Mus musculus Zinc finger protein 668 (Znf668)

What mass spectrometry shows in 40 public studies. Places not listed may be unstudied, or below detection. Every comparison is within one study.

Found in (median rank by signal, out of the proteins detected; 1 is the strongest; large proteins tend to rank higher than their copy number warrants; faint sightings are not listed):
bone marrow inflammatory monocytes	#810 of 6700 (1 study)
Hepa 1-6 cells	#960 of 7800 (1 study)
microglia	#3400 of 8000 (2 studies, 3000 to 3700)
Th17 cells	#3000 of 6000 (1 study)
IMG microglial cells	#3700 of 7700 (2 studies, 2500 to 5000)
spinal cord stem cell cultures	#3000 of 4900 (1 study)
activated B cells	#3800 of 7800 (2 studies, 2800 to 4800)
immortalized bone marrow-derived macrophages	#3200 of 4900 (1 study)
CD4+ T cells	#4200 of 7400 (3 studies, 3200 to 4300)
MIN6 cells	#4600 of 8300 (1 study)
Th2 cells	#4300 of 7100 (1 study)
cortical neurons	#4800 of 8600 (1 study)
kidney	#4400 of 6800 (1 study)
anterior presomitic mesoderm	#4700 of 7800 (1 study)
pancreatic cancer cells	#4500 of 7100 (1 study)
thymus	#4800 of 7900 (2 studies, 4400 to 5200)
B cells	#4200 of 6000 (1 study)
CD8 T cells	#4500 of 6800 (2 studies, 4300 to 4600)
NSC-34 cells	#4300 of 6300 (1 study)
retina	#4700 of 7300 (1 study)
hepatoma cells	#5200 of 8600 (1 study)
embryonic fibroblasts	#5300 of 9000 (1 study)
T cells	#4900 of 7400 (1 study)
posterior presomitic mesoderm	#5000 of 7800 (1 study)
somites	#5100 of 7800 (1 study)
blood progenitor cells	#5400 of 8300 (1 study)
glomeruli	#5800 of 9700 (1 study)
brain	#5400 of 8300 (1 study)
primary neurons	#5900 of 9200 (1 study)

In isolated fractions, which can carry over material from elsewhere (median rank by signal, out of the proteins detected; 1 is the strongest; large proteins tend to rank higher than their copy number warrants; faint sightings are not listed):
embryonic stem cells, chromatin	#760 of 7900 (1 study)

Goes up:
decellularized extracellular matrix of colon from mice | DSS colitis day 80 vs healthy | 1.8× (n=5)
mouse embryonic stem cell-derived gastruloids | 120 h vs 0 h | quantified only in 120 h (n=3)
pancreas of mice | cerulein-induced acute pancreatitis vs sham | 2× (n=6)

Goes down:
primary B cells from mouse lymph nodes, activated in culture | LPS + IL-4 stimulation vs naive | 3× (n=3)
B cells purified from lymph nodes of adult C57BL/6 mice | anti-CD40 (40 h) vs naive | 2.1× (n=3)
B cells purified from lymph nodes of adult C57BL/6 mice | anti-IgM (40 h) vs naive | 2.4× (n=3)
B cells purified from lymph nodes of adult C57BL/6 mice | anti-IgM + anti-CD40 (40 h) vs naive | 2.2× (n=3)
polysome fraction from neocortex of CD-1 mice | E17 vs E15.5 | 1.9× (n=3)
sorted male germ cells from mouse testis | round spermatids vs late diplotene spermatocytes | 1.8× (n=3)

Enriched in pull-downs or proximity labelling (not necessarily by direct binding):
affinity pull-downs from cultured mouse cells | FUS pull-down vs control pull-down | 2.9× (n=4)